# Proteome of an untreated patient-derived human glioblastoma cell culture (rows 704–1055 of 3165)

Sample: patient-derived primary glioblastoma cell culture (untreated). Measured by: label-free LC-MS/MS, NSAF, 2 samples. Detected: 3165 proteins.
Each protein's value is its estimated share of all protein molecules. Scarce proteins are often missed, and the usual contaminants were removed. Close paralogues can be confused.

- CAPRIN1, Caprin-1 | 0.033%
- ALDH18A1, Delta-1-pyrroline-5-carboxylate synthase | 0.033%
- RAB5B, Ras-related protein Rab-5B | 0.033%
- PRMT1, Protein arginine N-methyltransferase 1 | 0.033%
- PTGFRN, Prostaglandin F2 receptor negative regulator | 0.033%
- POR, NADPH--cytochrome P450 reductase | 0.033%
- POFUT1, GDP-fucose protein O-fucosyltransferase 1 | 0.033%
- SCAMP3, Secretory carrier-associated membrane protein 3 | 0.032%
- CCDC47, PAT complex subunit CCDC47 | 0.032%
- VAPB, Vesicle-associated membrane protein-associated protein B/C | 0.032%
- ATAD3A, ATPase family AAA domain-containing protein 3A | 0.032%
- TIMM9, Mitochondrial import inner membrane translocase subunit Tim9 | 0.032%
- PSMC3, 26S proteasome regulatory subunit 6A | 0.032%
- HK1, Hexokinase-1 | 0.032%
- MRPS23, Small ribosomal subunit protein mS23 | 0.032%
- SNRPB, Small nuclear ribonucleoprotein-associated proteins B and B' | 0.032%
- SUMO1, Small ubiquitin-related modifier 1 | 0.032%
- GLUD2, Glutamate dehydrogenase 2, mitochondrial | 0.032%
- U2AF1, Splicing factor U2AF 35 kDa subunit | 0.032%
- DUT, Deoxyuridine 5'-triphosphate nucleotidohydrolase, mitochondrial | 0.032%
- NHP2, H/ACA ribonucleoprotein complex subunit 2 | 0.032%
- SNX3, Sorting nexin-3 | 0.032%
- SNRNP40, U5 small nuclear ribonucleoprotein 40 kDa protein | 0.032%
- DDA1, DET1- and DDB1-associated protein 1 | 0.032%
- PPIF, Peptidyl-prolyl cis-trans isomerase F, mitochondrial | 0.032%
- RPS4Y1, Small ribosomal subunit protein eS4, Y isoform 1 | 0.031%
- NPTN, Neuroplastin | 0.031%
- PRKAR2A, cAMP-dependent protein kinase type II-alpha regulatory subunit | 0.031%
- MRPS25, Small ribosomal subunit protein mS25 | 0.031%
- HP1BP3, Heterochromatin protein 1-binding protein 3 | 0.031%
- AASS, Alpha-aminoadipic semialdehyde synthase, mitochondrial | 0.031%
- NHERF1, Na(+)/H(+) exchange regulatory cofactor NHE-RF1 | 0.031%
- PSMD1, 26S proteasome non-ATPase regulatory subunit 1 | 0.031%
- NUMA1, Nuclear mitotic apparatus protein 1 | 0.031%
- RAP1A, Ras-related protein Rap-1A | 0.031%
- CPOX, Oxygen-dependent coproporphyrinogen-III oxidase, mitochondrial | 0.031%
- RPL13A, Large ribosomal subunit protein uL13 | 0.031%
- MYH10, Myosin-10 | 0.031%
- RAD23B, UV excision repair protein RAD23 homolog B | 0.031%
- ALCAM, CD166 antigen | 0.031%
- LUC7L2, Putative RNA-binding protein Luc7-like 2 | 0.031%
- GPC1, Glypican-1 | 0.031%
- ATP1B1, Sodium/potassium-transporting ATPase subunit beta-1 | 0.031%
- ACTBL2, Beta-actin-like protein 2 | 0.031%
- HMOX2, Heme oxygenase 2 | 0.031%
- SRSF6, Serine/arginine-rich splicing factor 6 | 0.031%
- UGGT1, UDP-glucose:glycoprotein glucosyltransferase 1 | 0.031%
- EZR, Ezrin | 0.031%
- CRIP2, Cysteine-rich protein 2 | 0.031%
- SF3B2, Splicing factor 3B subunit 2 | 0.03%
- GTF2I, General transcription factor II-I | 0.03%
- PLBD2, Putative phospholipase B-like 2 | 0.03%
- PSMD4, 26S proteasome non-ATPase regulatory subunit 4 | 0.03%
- PNPO, Pyridoxine-5'-phosphate oxidase | 0.03%
- NDUFB9, NADH dehydrogenase [ubiquinone] 1 beta subcomplex subunit 9 | 0.03%
- TPT1, Translationally-controlled tumor protein | 0.03%
- PPT1, Palmitoyl-protein thioesterase 1 | 0.03%
- PLIN3, Perilipin-3 | 0.03%
- NUCB1, Nucleobindin-1 | 0.03%
- FLNC, Filamin-C | 0.03%
- PSMD12, 26S proteasome non-ATPase regulatory subunit 12 | 0.03%
- GSR, Glutathione reductase, mitochondrial | 0.03%
- TOR1AIP2, Torsin-1A-interacting protein 2 | 0.03%
- IARS2, Isoleucine--tRNA ligase, mitochondrial | 0.03%
- AP2M1, AP-2 complex subunit mu | 0.03%
- PSMA6, Proteasome subunit alpha type-6 | 0.03%
- IER3IP1, Immediate early response 3-interacting protein 1 | 0.03%
- SAR1A, Small COPII coat GTPase SAR1A | 0.03%
- ETHE1, Persulfide dioxygenase ETHE1, mitochondrial | 0.03%
- LYRM7, Complex III assembly factor LYRM7 | 0.03%
- CLU, Clusterin | 0.03%
- PRPF8, Pre-mRNA-processing-splicing factor 8 | 0.03%
- STOM, Stomatin | 0.03%
- PGAM5, Serine/threonine-protein phosphatase PGAM5, mitochondrial | 0.03%
- MRPL24, Large ribosomal subunit protein uL24m | 0.03%
- DYNLRB1, Dynein light chain roadblock-type 1 | 0.03%
- TMED7, Transmembrane emp24 domain-containing protein 7 | 0.03%
- RAB32, Ras-related protein Rab-32 | 0.03%
- RCC1, Regulator of chromosome condensation | 0.03%
- NOP56, Nucleolar protein 56 | 0.03%
- CSRP2, Cysteine and glycine-rich protein 2 | 0.029%
- H1-6, Histone H1t | 0.029%
- TMED4, Transmembrane emp24 domain-containing protein 4 | 0.029%
- NDUFC2, NADH dehydrogenase [ubiquinone] 1 subunit C2 | 0.029%
- MRPL41, Large ribosomal subunit protein mL41 | 0.029%
- ILVBL, 2-hydroxyacyl-CoA lyase 2 | 0.029%
- TIMM8A, Mitochondrial import inner membrane translocase subunit Tim8 A | 0.029%
- PTPN1, Tyrosine-protein phosphatase non-receptor type 1 | 0.029%
- SEC13, Protein SEC13 homolog | 0.029%
- FSCN1, Fascin | 0.029%
- CRYZ, Quinone oxidoreductase | 0.029%
- GRSF1, G-rich sequence factor 1 | 0.029%
- TWF1, Twinfilin-1 | 0.029%
- ARPC1B, Actin-related protein 2/3 complex subunit 1B | 0.029%
- MOGS, Mannosyl-oligosaccharide glucosidase | 0.029%
- ABHD11, sn-1-specific diacylglycerol lipase ABHD11 | 0.029%
- DDX1, ATP-dependent RNA helicase DDX1 | 0.029%
- CBR1, Carbonyl reductase [NADPH] 1 | 0.029%
- CADM4, Cell adhesion molecule 4 | 0.029%
- ACAD9, Complex I assembly factor ACAD9, mitochondrial | 0.029%
- SEPTIN7, Septin-7 | 0.029%
- CDH2, Cadherin-2 | 0.029%
- COMT, Catechol O-methyltransferase | 0.029%
- HSPH1, Heat shock protein 105 kDa | 0.029%
- SRSF2, Serine/arginine-rich splicing factor 2 | 0.029%
- SARNP, SAP domain-containing ribonucleoprotein | 0.029%
- DKC1, H/ACA ribonucleoprotein complex subunit DKC1 | 0.029%
- CLPTM1, Putative lipid scramblase CLPTM1 | 0.029%
- SCP2, Sterol carrier protein 2 | 0.029%
- FDXR, NADPH:adrenodoxin oxidoreductase, mitochondrial | 0.029%
- MAPRE1, Microtubule-associated protein RP/EB family member 1 | 0.028%
- SFXN3, Sideroflexin-3 | 0.028%
- GNAQ, Guanine nucleotide-binding protein G(q) subunit alpha | 0.028%
- EIF3A, Eukaryotic translation initiation factor 3 subunit A | 0.028%
- RBBP7, Histone-binding protein RBBP7 | 0.028%
- FKBP9, Peptidyl-prolyl cis-trans isomerase FKBP9 | 0.028%
- LAMP1, Lysosome-associated membrane glycoprotein 1 | 0.028%
- FKBP4, Peptidyl-prolyl cis-trans isomerase FKBP4 | 0.028%
- TXN2, Thioredoxin, mitochondrial | 0.028%
- HMGB1, High mobility group protein B1 | 0.028%
- RAB13, Ras-related protein Rab-13 | 0.028%
- EIF3M, Eukaryotic translation initiation factor 3 subunit M | 0.028%
- KHDRBS1, KH domain-containing, RNA-binding, signal transduction-associated protein 1 | 0.028%
- EDF1, Endothelial differentiation-related factor 1 | 0.028%
- DBNL, Drebrin-like protein | 0.028%
- AKR1B1, Aldo-keto reductase family 1 member B1 | 0.028%
- MVP, Major vault protein | 0.028%
- MRPS18B, Small ribosomal subunit protein mS40 | 0.028%
- RPL14, Large ribosomal subunit protein eL14 | 0.028%
- CSNK2B, Casein kinase II subunit beta | 0.028%
- COX7A2L, Cytochrome c oxidase subunit 7A2-like, mitochondrial | 0.028%
- COPE, Coatomer subunit epsilon | 0.028%
- CACYBP, Calcyclin-binding protein | 0.028%
- DPP7, Dipeptidyl peptidase 2 | 0.028%
- MDH1, Malate dehydrogenase, cytoplasmic | 0.028%
- DDX6, Probable ATP-dependent RNA helicase DDX6 | 0.028%
- PSMA1, Proteasome subunit alpha type-1 | 0.028%
- CAT, Catalase | 0.028%
- FUS, RNA-binding protein FUS | 0.028%
- DDX3X, ATP-dependent RNA helicase DDX3X | 0.028%
- NCLN, BOS complex subunit NCLN | 0.028%
- EIF3E, Eukaryotic translation initiation factor 3 subunit E | 0.028%
- TARDBP, TAR DNA-binding protein 43 | 0.028%
- ERH, Enhancer of rudimentary homolog | 0.027%
- NSF, Vesicle-fusing ATPase | 0.027%
- BCLAF1, Bcl-2-associated transcription factor 1 | 0.027%
- IDH3A, Isocitrate dehydrogenase [NAD] subunit alpha, mitochondrial | 0.027%
- ENDOD1, Endonuclease domain-containing 1 protein | 0.027%
- ECI2, Enoyl-CoA delta isomerase 2 | 0.027%
- ARPC5, Actin-related protein 2/3 complex subunit 5 | 0.027%
- VCL, Vinculin | 0.027%
- NARS1, Asparagine--tRNA ligase, cytoplasmic | 0.027%
- GLDC, Glycine dehydrogenase (decarboxylating), mitochondrial | 0.027%
- PLD3, 5'-3' exonuclease PLD3 | 0.027%
- PLOD3, Multifunctional procollagen lysine hydroxylase and glycosyltransferase LH3 | 0.027%
- ATP5MF, ATP synthase F(0) complex subunit f, mitochondrial | 0.027%
- SRSF3, Serine/arginine-rich splicing factor 3 | 0.027%
- GAA, Lysosomal alpha-glucosidase | 0.027%
- ESYT1, Extended synaptotagmin-1 | 0.027%
- ATP6V1F, V-type proton ATPase subunit F | 0.027%
- PSMB5, Proteasome subunit beta type-5 | 0.027%
- NDUFB4, NADH dehydrogenase [ubiquinone] 1 beta subcomplex subunit 4 | 0.027%
- GNAI1, Guanine nucleotide-binding protein G(i) subunit alpha-1 | 0.027%
- GLIPR2, Golgi-associated plant pathogenesis-related protein 1 | 0.027%
- SNRPA, U1 small nuclear ribonucleoprotein A | 0.027%
- EHD1, EH domain-containing protein 1 | 0.027%
- RPL35A, Large ribosomal subunit protein eL33 | 0.027%
- RANGAP1, Ran GTPase-activating protein 1 | 0.026%
- FAHD1, Oxaloacetate tautomerase FAHD1, mitochondrial | 0.026%
- PSMD6, 26S proteasome non-ATPase regulatory subunit 6 | 0.026%
- UBE2L3, Ubiquitin-conjugating enzyme E2 L3 | 0.026%
- ESYT2, Extended synaptotagmin-2 | 0.026%
- GPAT3, Glycerol-3-phosphate acyltransferase 3 | 0.026%
- RPL24, Large ribosomal subunit protein eL24 | 0.026%
- EPB41L2, Band 4.1-like protein 2 | 0.026%
- HM13, Signal peptide peptidase | 0.026%
- DDX39B, Spliceosome RNA helicase DDX39B | 0.026%
- CSTB, Cystatin-B | 0.026%
- GNA13, Guanine nucleotide-binding protein subunit alpha-13 | 0.026%
- NDUFA10, NADH dehydrogenase [ubiquinone] 1 alpha subcomplex subunit 10, mitochondrial | 0.026%
- SUMF2, Inactive C-alpha-formylglycine-generating enzyme 2 | 0.026%
- RSL1D1, Ribosomal L1 domain-containing protein 1 | 0.026%
- RPL29, Large ribosomal subunit protein eL29 | 0.026%
- PHF5A, PHD finger-like domain-containing protein 5A | 0.026%
- PLOD1, Procollagen-lysine,2-oxoglutarate 5-dioxygenase 1 | 0.026%
- ME2, NAD-dependent malic enzyme, mitochondrial | 0.026%
- CISD2, CDGSH iron-sulfur domain-containing protein 2 | 0.026%
- SF3B6, Splicing factor 3B subunit 6 | 0.026%
- DDB1, DNA damage-binding protein 1 | 0.026%
- MRPS22, Small ribosomal subunit protein mS22 | 0.026%
- TMPO, Lamina-associated polypeptide 2, isoform alpha | 0.026%
- HSDL2, Hydroxysteroid dehydrogenase-like protein 2 | 0.026%
- ATP1B3, Sodium/potassium-transporting ATPase subunit beta-3 | 0.026%
- RBM8A, RNA-binding protein 8A | 0.026%
- KARS1, Lysine--tRNA ligase | 0.026%
- EIF5A, Eukaryotic translation initiation factor 5A-1 | 0.026%
- PRCP, Lysosomal Pro-X carboxypeptidase | 0.026%
- SF3A3, Splicing factor 3A subunit 3 | 0.025%
- RUVBL2, RuvB-like 2 | 0.025%
- SNRPB2, U2 small nuclear ribonucleoprotein B'' | 0.025%
- NDUFB7, NADH dehydrogenase [ubiquinone] 1 beta subcomplex subunit 7 | 0.025%
- OPA1, Dynamin-like GTPase OPA1, mitochondrial | 0.025%
- GET3, ATPase GET3 | 0.025%
- UBQLN1, Ubiquilin-1 | 0.025%
- TMOD3, Tropomodulin-3 | 0.025%
- QARS1, Glutamine--tRNA ligase | 0.025%
- MCCC2, Methylcrotonoyl-CoA carboxylase beta chain, mitochondrial | 0.025%
- PSIP1, PC4 and SFRS1-interacting protein | 0.025%
- GOLT1B, Vesicle transport protein GOT1B | 0.025%
- RPL18A, Large ribosomal subunit protein eL20 | 0.025%
- CPT2, Carnitine O-palmitoyltransferase 2, mitochondrial | 0.025%
- FAM136A, Protein FAM136A | 0.025%
- XPO1, Exportin-1 | 0.025%
- NME3, Nucleoside diphosphate kinase 3 | 0.025%
- AP2A1, AP-2 complex subunit alpha-1 | 0.025%
- UBE2G2, Ubiquitin-conjugating enzyme E2 G2 | 0.025%
- COA6, Cytochrome c oxidase assembly factor 6 homolog | 0.025%
- USP14, Ubiquitin carboxyl-terminal hydrolase 14 | 0.025%
- CLTB, Clathrin light chain B | 0.025%
- RNH1, Ribonuclease inhibitor | 0.025%
- MRPL53, Large ribosomal subunit protein mL53 | 0.025%
- PFN2, Profilin-2 | 0.025%
- HNRNPUL1, Heterogeneous nuclear ribonucleoprotein U-like protein 1 | 0.025%
- ATAD3C, ATPase family AAA domain-containing protein 3C | 0.025%
- BUB3, Mitotic checkpoint protein BUB3 | 0.025%
- DDX17, Probable ATP-dependent RNA helicase DDX17 | 0.025%
- EFHD2, EF-hand domain-containing protein D2 | 0.025%
- RARS1, Arginine--tRNA ligase, cytoplasmic | 0.025%
- CDV3, Protein CDV3 homolog | 0.025%
- HEXA, Beta-hexosaminidase subunit alpha | 0.025%
- PSME3, Proteasome activator complex subunit 3 | 0.025%
- RAB8A, Ras-related protein Rab-8A | 0.025%
- CDC5L, Cell division cycle 5-like protein | 0.025%
- APOOL, MICOS complex subunit MIC27 | 0.025%
- PSMD11, 26S proteasome non-ATPase regulatory subunit 11 | 0.025%
- SSR1, Translocon-associated protein subunit alpha | 0.025%
- HMGB2, High mobility group protein B2 | 0.024%
- RPL22, Large ribosomal subunit protein eL22 | 0.024%
- EIF6, Eukaryotic translation initiation factor 6 | 0.024%
- COX7C, Cytochrome c oxidase subunit 7C, mitochondrial | 0.024%
- DCXR, L-xylulose reductase | 0.024%
- MRPL1, Large ribosomal subunit protein uL1m | 0.024%
- SNRPC, U1 small nuclear ribonucleoprotein C | 0.024%
- ENAH, Protein enabled homolog | 0.024%
- COQ9, Ubiquinone biosynthesis protein COQ9, mitochondrial | 0.024%
- JPT1, Jupiter microtubule associated homolog 1 | 0.024%
- PSMB4, Proteasome subunit beta type-4 | 0.024%
- SPCS3, Signal peptidase complex subunit 3 | 0.024%
- DYNC1H1, Cytoplasmic dynein 1 heavy chain 1 | 0.024%
- NDUFS8, NADH dehydrogenase [ubiquinone] iron-sulfur protein 8, mitochondrial | 0.024%
- DLAT, Dihydrolipoyllysine-residue acetyltransferase component of pyruvate dehydrogenase complex, mitochondrial | 0.024%
- ITM2B, Integral membrane protein 2B | 0.024%
- FLNB, Filamin-B | 0.024%
- RHEB, GTP-binding protein Rheb | 0.024%
- IPO5, Importin-5 | 0.024%
- CRAT, Carnitine O-acetyltransferase | 0.024%
- EIF2S2, Eukaryotic translation initiation factor 2 subunit 2 | 0.024%
- DTYMK, Thymidylate kinase | 0.024%
- MRPL34, Large ribosomal subunit protein bL34m | 0.024%
- SACM1L, Phosphatidylinositol-3-phosphatase SAC1 | 0.024%
- RBM14, RNA-binding protein 14 | 0.024%
- SCCPDH, Saccharopine dehydrogenase-like oxidoreductase | 0.024%
- GNA11, Guanine nucleotide-binding protein subunit alpha-11 | 0.024%
- FAM3C, Protein FAM3C | 0.024%
- ATP6V1G1, V-type proton ATPase subunit G 1 | 0.024%
- DIABLO, Diablo IAP-binding mitochondrial protein | 0.024%
- CDK5RAP3, CDK5 regulatory subunit-associated protein 3 | 0.024%
- DPM3, Dolichol-phosphate mannosyltransferase subunit 3 | 0.024%
- PDCD6, Programmed cell death protein 6 | 0.024%
- RAB12, Ras-related protein Rab-12 | 0.024%
- GPX1, Glutathione peroxidase 1 | 0.023%
- SPP1, Osteopontin | 0.023%
- PKLR, Pyruvate kinase PKLR | 0.023%
- CHTOP, Chromatin target of PRMT1 protein | 0.023%
- SLC2A1, Solute carrier family 2, facilitated glucose transporter member 1 | 0.023%
- TPR, Nucleoprotein TPR | 0.023%
- EIF3L, Eukaryotic translation initiation factor 3 subunit L | 0.023%
- ARPC3, Actin-related protein 2/3 complex subunit 3 | 0.023%
- TOMM7, Mitochondrial import receptor subunit TOM7 homolog | 0.023%
- PSMB3, Proteasome subunit beta type-3 | 0.023%
- HDLBP, Vigilin | 0.023%
- RALA, Ras-related protein Ral-A | 0.023%
- TMX1, Thioredoxin-related transmembrane protein 1 | 0.023%
- IGFBP5, Insulin-like growth factor-binding protein 5 | 0.023%
- CLTA, Clathrin light chain A | 0.023%
- NIPSNAP2, Protein NipSnap homolog 2 | 0.023%
- ERGIC1, Endoplasmic reticulum-Golgi intermediate compartment protein 1 | 0.023%
- SETSIP, Protein SETSIP | 0.023%
- FNDC3A, Fibronectin type-III domain-containing protein 3A | 0.023%
- CLPP, ATP-dependent Clp protease proteolytic subunit, mitochondrial | 0.023%
- HSPA2, Heat shock-related 70 kDa protein 2 | 0.023%
- KPNA4, Importin subunit alpha-3 | 0.023%
- NDUFA12, NADH dehydrogenase [ubiquinone] 1 alpha subcomplex subunit 12 | 0.023%
- NDUFV3, NADH dehydrogenase [ubiquinone] flavoprotein 3, mitochondrial | 0.023%
- GLUD1, Glutamate dehydrogenase 1, mitochondrial | 0.023%
- PYGB, Glycogen phosphorylase, brain form | 0.023%
- HAGH, Hydroxyacylglutathione hydrolase, mitochondrial | 0.023%
- ABCD3, ATP-binding cassette sub-family D member 3 | 0.023%
- RPL19, Large ribosomal subunit protein eL19 | 0.023%
- HACD3, Very-long-chain (3R)-3-hydroxyacyl-CoA dehydratase 3 | 0.023%
- ARMCX3, Armadillo repeat-containing X-linked protein 3 | 0.023%
- GADD45GIP1, Large ribosomal subunit protein mL64 | 0.023%
- CD276, CD276 antigen | 0.023%
- TUBA3C, Tubulin alpha-3C/D chain | 0.023%
- SLC25A13, Electrogenic aspartate/glutamate antiporter SLC25A13, mitochondrial | 0.023%
- SPRYD4, SPRY domain-containing protein 4 | 0.023%
- EIF3G, Eukaryotic translation initiation factor 3 subunit G | 0.023%
- PCBP2, Poly(rC)-binding protein 2 | 0.023%
- SET, Protein SET | 0.023%
- GATM, Glycine amidinotransferase, mitochondrial | 0.023%
- BCKDHA, 2-oxoisovalerate dehydrogenase subunit alpha, mitochondrial | 0.023%
- LRP1, Prolow-density lipoprotein receptor-related protein 1 | 0.023%
- PSMA5, Proteasome subunit alpha type-5 | 0.023%
- CD9, CD9 antigen | 0.022%
- MFF, Mitochondrial fission factor | 0.022%
- SUCLA2, Succinate--CoA ligase [ADP-forming] subunit beta, mitochondrial | 0.022%
- NIPSNAP1, Protein NipSnap homolog 1 | 0.022%
- NDUFB6, NADH dehydrogenase [ubiquinone] 1 beta subcomplex subunit 6 | 0.022%
- VSNL1, Visinin-like protein 1 | 0.022%
- MRPS21, Small ribosomal subunit protein bS21m | 0.022%
- NSDHL, Sterol-4-alpha-carboxylate 3-dehydrogenase, decarboxylating | 0.022%
- COPS2, COP9 signalosome complex subunit 2 | 0.022%
- IARS1, Isoleucine--tRNA ligase, cytoplasmic | 0.022%
- NDUFA8, NADH dehydrogenase [ubiquinone] 1 alpha subcomplex subunit 8 | 0.022%
- TMEM263, Transmembrane protein 263 | 0.022%
- EMC1, ER membrane protein complex subunit 1 | 0.022%
- FXR1, RNA-binding protein FXR1 | 0.022%
- CNDP2, Cytosolic non-specific dipeptidase | 0.022%
- BTF3L4, Transcription factor BTF3 homolog 4 | 0.022%
- RNPS1, RNA-binding protein with serine-rich domain 1 | 0.022%
- DLST, Dihydrolipoyllysine-residue succinyltransferase component of 2-oxoglutarate dehydrogenase complex, mitochondrial | 0.022%
- FAM162A, Protein FAM162A | 0.022%
- FKBP9P1, Putative FK506-binding protein 9-like protein | 0.022%
- FUBP3, Far upstream element-binding protein 3 | 0.022%
- EPRS1, Bifunctional glutamate/proline--tRNA ligase | 0.022%
- ATP6V1C1, V-type proton ATPase subunit C 1 | 0.022%
- DNAJA2, DnaJ homolog subfamily A member 2 | 0.022%
- SDF2, Stromal cell-derived factor 2 | 0.022%
- ZYX, Zyxin | 0.022%
- FARSB, Phenylalanine--tRNA ligase beta subunit | 0.022%
- DCTN2, Dynactin subunit 2 | 0.022%
- FKBP8, Peptidyl-prolyl cis-trans isomerase FKBP8 | 0.022%
- TMEM165, Putative divalent cation/proton antiporter TMEM165 | 0.022%
- HDAC2, Histone deacetylase 2 | 0.022%
- RAB1B, Ras-related protein Rab-1B | 0.021%
- PTMS, Parathymosin | 0.021%
- ALDH6A1, Methylmalonate-semialdehyde/malonate-semialdehyde dehydrogenase [acylating], mitochondrial | 0.021%
- FARSA, Phenylalanine--tRNA ligase alpha subunit | 0.021%
- UBXN4, UBX domain-containing protein 4 | 0.021%
- USO1, General vesicular transport factor p115 | 0.021%
- UBAP2L, Ubiquitin-associated protein 2-like | 0.021%
- MRPL57, Large ribosomal subunit protein mL63 | 0.021%